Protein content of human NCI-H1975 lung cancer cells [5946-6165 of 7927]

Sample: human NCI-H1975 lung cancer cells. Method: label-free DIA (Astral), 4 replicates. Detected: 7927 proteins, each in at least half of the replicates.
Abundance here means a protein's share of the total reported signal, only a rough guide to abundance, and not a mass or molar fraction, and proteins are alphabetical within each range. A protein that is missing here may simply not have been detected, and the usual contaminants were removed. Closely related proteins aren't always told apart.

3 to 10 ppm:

| symbol | protein |
| --- | --- |
| ABCC5 | ATP-binding cassette sub-family C member 5 |
| ABCD4 | Lysosomal cobalamin transporter ABCD4 |
| ADCK1 | AarF domain-containing protein kinase 1 |
| AGA | N(4)-(beta-N-acetylglucosaminyl)-L-asparaginase |
| AGMAT | Guanidino acid hydrolase, mitochondrial |
| AGO4/AGO3/AGO1 | Protein argonaute-4 |
| AGTPBP1 | Cytosolic carboxypeptidase 1 |
| AKAP11 | A-kinase anchor protein 11 |
| ALKBH2 | DNA oxidative demethylase ALKBH2 |
| AP4M1 | AP-4 complex subunit mu-1 |
| AP4S1 | AP-4 complex subunit sigma-1 |
| APAF1 | Apoptotic protease-activating factor 1 |
| ARHGAP10 | Rho GTPase-activating protein 10 |
| ARHGAP21 | Rho GTPase-activating protein 21 |
| ARL15 | ADP-ribosylation factor-like protein 15 |
| ASB9 | Ankyrin repeat and SOCS box protein 9 |
| ATF6B | Cyclic AMP-dependent transcription factor ATF-6 beta |
| ATP8B1 | Phospholipid-transporting ATPase IC |
| BLTP3B | Bridge-like lipid transfer protein family member 3B |
| BRD1 | Bromodomain-containing protein 1 |
| BRF1 | Transcription factor IIIB 90 kDa subunit |
| BUB1 | Mitotic checkpoint serine/threonine-protein kinase BUB1 |
| C1orf52 | UPF0690 protein C1orf52 |
| C3 | Complement C3 |
| C5orf24 | UPF0461 protein C5orf24 |
| C9orf85 | Uncharacterized protein C9orf85 |
| CABLES1 | CDK5 and ABL1 enzyme substrate 1 |
| CAMK1D | Calcium/calmodulin-dependent protein kinase type 1D |
| CASP9 | Caspase-9 |
| CBR4 | 3-oxoacyl-[acyl-carrier-protein] reductase |
| CCDC102A | Coiled-coil domain-containing protein 102A |
| CCDC174 | Coiled-coil domain-containing protein 174 |
| CCDC186 | Coiled-coil domain-containing protein 186 |
| CCM2 | Cerebral cavernous malformations 2 protein |
| CCND1 | G1/S-specific cyclin-D1 |
| CDC37L1 | Hsp90 co-chaperone Cdc37-like 1 |
| CDR2L | Cerebellar degeneration-related protein 2-like |
| CEP72 | Centrosomal protein of 72 kDa |
| CEP76 | Centrosomal protein of 76 kDa |
| CHCHD1 | Small ribosomal subunit protein mS37 |
| CHRAC1 | Chromatin accessibility complex protein 1 |
| CIR1 | Corepressor interacting with RBPJ 1 |
| CMTM4 | CKLF-like MARVEL transmembrane domain-containing protein 4 |
| CNOT6L | CCR4-NOT transcription complex subunit 6-like |
| CNOT8 | CCR4-NOT transcription complex subunit 8 |
| COBLL1 | Cordon-bleu protein-like 1 |
| COL1A1 | Collagen alpha-1(I) chain |
| COMTD1 | Catechol O-methyltransferase domain-containing protein 1 |
| COQ3 | Ubiquinone biosynthesis O-methyltransferase, mitochondrial |
| CREBBP | CREB-binding protein |
| CXXC1 | CXXC-type zinc finger protein 1 |
| DCUN1D3 | DCN1-like protein 3 |
| DCUN1D4 | DCN1-like protein 4 |
| DENND2B | DENN domain-containing protein 2B |
| DGAT1 | Diacylglycerol O-acyltransferase 1 |
| DHRS1 | Dehydrogenase/reductase SDR family member 1 |
| DIS3L2 | DIS3-like exonuclease 2 |
| DYNC2I1 | Cytoplasmic dynein 2 intermediate chain 1 |
| EDRF1 | Erythroid differentiation-related factor 1 |
| EIF2AK3 | Eukaryotic translation initiation factor 2-alpha kinase 3 |
| EML1 | Echinoderm microtubule-associated protein-like 1 |
| ENOSF1 | Mitochondrial enolase superfamily member 1 |
| ENTR1 | Endosome-associated-trafficking regulator 1 |
| EPB41L5 | Band 4.1-like protein 5 |
| EPHX2 | Bifunctional epoxide hydrolase 2 |
| ERCC5 | DNA excision repair protein ERCC-5 |
| FAM98C | Protein FAM98C |
| FBXL20 | F-box/LRR-repeat protein 20 |
| FBXO33 | F-box only protein 33 |
| FBXO44 | F-box only protein 44 |
| FMNL3 | Formin-like protein 3 |
| FNDC3A | Fibronectin type-III domain-containing protein 3A |
| FOCAD | Focadhesin |
| GARIN5B | Golgi-associated RAB2 interactor protein 5B |
| GDAP2 | Ganglioside-induced differentiation-associated protein 2 |
| GDE1 | Glycerophosphodiester phosphodiesterase 1 |
| GLIPR1 | Glioma pathogenesis-related protein 1 |
| HACD1 | Very-long-chain (3R)-3-hydroxyacyl-CoA dehydratase 1 |
| HIRA | Protein HIRA |
| HMGA2 | High mobility group protein HMGI-C |
| HMGXB4 | HMG domain-containing protein 4 |
| HPDL | 4-hydroxyphenylpyruvate dioxygenase-like protein |
| HSPA12A | Heat shock 70 kDa protein 12A |
| HYI | Putative hydroxypyruvate isomerase |
| ID1 | DNA-binding protein inhibitor ID-1 |
| IFT122 | Intraflagellar transport protein 122 homolog |
| IKBKB | Inhibitor of nuclear factor kappa-B kinase subunit beta |
| ILRUN | Protein ILRUN |
| INSR | Insulin receptor |
| ITK | Tyrosine-protein kinase ITK/TSK |
| KAT8 | Histone acetyltransferase KAT8 |
| KDM2B | Lysine-specific demethylase 2B |
| KIAA0319L | Dyslexia-associated protein KIAA0319-like protein |
| KLC3 | Kinesin light chain 3 |
| KLHDC3 | Kelch domain-containing protein 3 |
| KLHL9/KLHL13 | Kelch-like protein 9 |
| KMT2B | Histone-lysine N-methyltransferase 2B |
| LATS1 | Serine/threonine-protein kinase LATS1 |
| LDB1 | LIM domain-binding protein 1 |
| LENG8 | Leukocyte receptor cluster member 8 |
| LENG9 | Leukocyte receptor cluster member 9 |
| LIMCH1 | LIM and calponin homology domains-containing protein 1 |
| LRCH4 | Leucine-rich repeat and calponin homology domain-containing protein 4 |
| LTO1 | Protein LTO1 homolog |
| MAGI1 | Membrane-associated guanylate kinase, WW and PDZ domain-containing protein 1 |
| MAPK7 | Mitogen-activated protein kinase 7 |
| MARF1 | Meiosis regulator and mRNA stability factor 1 |
| MBLAC2 | Acyl-coenzyme A thioesterase MBLAC2 |
| MED13L | Mediator of RNA polymerase II transcription subunit 13-like |
| MEF2D | Myocyte-specific enhancer factor 2D |
| MICA | MHC class I polypeptide-related sequence A |
| MLPH | Melanophilin |
| MON1A | Vacuolar fusion protein MON1 homolog A |
| MORF4L1 | Mortality factor 4-like protein 1 |
| MPZL2 | Myelin protein zero-like protein 2 |
| MSRB2 | Methionine-R-sulfoxide reductase B2, mitochondrial |
| MYCBP | c-Myc-binding protein |
| MYH11 | Myosin-11 |
| NAGPA | N-acetylglucosamine-1-phosphodiester alpha-N-acetylglucosaminidase |
| NDOR1 | NADPH-dependent diflavin oxidoreductase 1 |
| NEBL | Nebulette |
| NFATC3 | Nuclear factor of activated T-cells, cytoplasmic 3 |
| NHERF2 | Na(+)/H(+) exchange regulatory cofactor NHE-RF2 |
| NME4 | Nucleoside diphosphate kinase, mitochondrial |
| NPRL3 | GATOR1 complex protein NPRL3 |
| OAF | Out at first protein homolog |
| OIP5 | Protein Mis18-beta |
| OMA1 | Metalloendopeptidase OMA1, mitochondrial |
| PACC1 | Proton-activated chloride channel |
| PAN2 | PAN2-PAN3 deadenylation complex catalytic subunit PAN2 |
| PDLIM2 | PDZ and LIM domain protein 2 |
| PEX1 | Peroxisomal ATPase PEX1 |
| PHF21A | PHD finger protein 21A |
| PIAS4 | E3 SUMO-protein ligase PIAS4 |
| PIBF1 | Progesterone-induced-blocking factor 1 |
| POC5 | Centrosomal protein POC5 |
| POLR1H | DNA-directed RNA polymerase I subunit RPA12 |
| POMGNT2 | Protein O-linked-mannose beta-1,4-N-acetylglucosaminyltransferase 2 |
| PRDM10 | PR domain zinc finger protein 10 |
| PRKAB1 | 5'-AMP-activated protein kinase subunit beta-1 |
| PRR3 | Proline-rich protein 3 |
| PSMC3IP | Homologous-pairing protein 2 homolog |
| PTK2B | Protein-tyrosine kinase 2-beta |
| PTPRE | Receptor-type tyrosine-protein phosphatase epsilon |
| PXMP4 | Peroxisomal membrane protein 4 |
| PYGO2 | Pygopus homolog 2 |
| PYROXD1 | Pyridine nucleotide-disulfide oxidoreductase domain-containing protein 1 |
| R3HCC1 | R3H and coiled-coil domain-containing protein 1 |
| RABGAP1L | Rab GTPase-activating protein 1-like |
| RBCK1 | RanBP-type and C3HC4-type zinc finger-containing protein 1 |
| RBM10 | RNA-binding protein 10 |
| RC3H1 | Roquin-1 |
| RECQL5 | ATP-dependent DNA helicase Q5 |
| REL | Proto-oncogene c-Rel |
| RERE | Arginine-glutamic acid dipeptide repeats protein |
| RFWD3 | E3 ubiquitin-protein ligase RFWD3 |
| RMI1 | RecQ-mediated genome instability protein 1 |
| RPS6KA5 | Ribosomal protein S6 kinase alpha-5 |
| SFMBT1 | Scm-like with four MBT domains protein 1 |
| SFT2D3 | Vesicle transport protein SFT2C |
| SH2B1 | SH2B adapter protein 1 |
| SIK2 | Serine/threonine-protein kinase SIK2 |
| SIRPA | Tyrosine-protein phosphatase non-receptor type substrate 1 |
| SLC35C1 | GDP-fucose transporter 1 |
| SLC38A7 | Sodium-coupled neutral amino acid transporter 7 |
| SLC5A6 | Sodium-dependent multivitamin transporter |
| SLC6A6 | Sodium- and chloride-dependent taurine transporter |
| SLC9A7 | Sodium/hydrogen exchanger 7 |
| SLFN13 | Schlafen family member 13 |
| SMARCA2 | SWI/SNF-related matrix-associated actin-dependent regulator of chromatin subfamily A member 2 |
| SMG7 | Nonsense-mediated mRNA decay factor SMG7 |
| SPINDOC | Spindlin interactor and repressor of chromatin-binding protein |
| SPINT2 | Kunitz-type protease inhibitor 2 |
| ST3GAL2 | CMP-N-acetylneuraminate-beta-galactosamide-alpha-2,3-sialyltransferase 2 |
| STAP2 | Signal-transducing adaptor protein 2 |
| STIM2 | Stromal interaction molecule 2 |
| STING1 | Stimulator of interferon genes protein |
| STMN3 | Stathmin-3 |
| STXBP4 | Syntaxin-binding protein 4 |
| SUFU | Suppressor of fused homolog |
| SYNJ1 | Synaptojanin-1 |
| TAB3 | TGF-beta-activated kinase 1 and MAP3K7-binding protein 3 |
| TCF12 | Transcription factor 12 |
| TGFBRAP1 | Transforming growth factor-beta receptor-associated protein 1 |
| TLCD3A | TLC domain-containing protein 3A |
| TMCO6 | Transmembrane and coiled-coil domain-containing protein 6 |
| TMEM126B | Complex I assembly factor TMEM126B, mitochondrial |
| TMEM128 | Transmembrane protein 128 |
| TMEM168 | Transmembrane protein 168 |
| TMEM63A | Mechanosensitive cation channel TMEM63A |
| TMEM63B | Mechanosensitive cation channel TMEM63B |
| TOX2 | TOX high mobility group box family member 2 |
| TPCN1 | Two pore channel protein 1 |
| TSEN2 | tRNA-splicing endonuclease subunit Sen2 |
| TSPAN13 | Tetraspanin-13 |
| TTC28 | Tetratricopeptide repeat protein 28 |
| TXNDC15 | Thioredoxin domain-containing protein 15 |
| UBE2C | Ubiquitin-conjugating enzyme E2 C |
| UBTD2/UBTD1 | Ubiquitin domain-containing protein 2 |
| UCK1 | Uridine-cytidine kinase 1 |
| USP19 | Ubiquitin carboxyl-terminal hydrolase 19 |
| VSIR | V-type immunoglobulin domain-containing suppressor of T-cell activation |
| WDCP | WD repeat and coiled-coil-containing protein |
| WDR24 | GATOR2 complex protein WDR24 |
| WDR41 | WD repeat-containing protein 41 |
| WDR54 | WD repeat-containing protein 54 |
| WRN | Bifunctional 3'-5' exonuclease/ATP-dependent helicase WRN |
| YAE1 | Protein YAE1 homolog |
| YOD1 | Ubiquitin thioesterase OTU1 |
| ZBTB7B | Zinc finger and BTB domain-containing protein 7B |
| ZCCHC17 | Zinc finger CCHC domain-containing protein 17 |
| ZCCHC7 | Zinc finger CCHC domain-containing protein 7 |
| ZFAND2B | AN1-type zinc finger protein 2B |
| ZNF121 | Zinc finger protein 121 |
| ZNF143 | Zinc finger protein 143 |
| ZNF407 | Zinc finger protein 407 |
| ZNF451 | E3 SUMO-protein ligase ZNF451 |
| ZNF462 | Zinc finger protein 462 |
| ZNF580 | Zinc finger protein 580 |
| ZNF592 | Zinc finger protein 592 |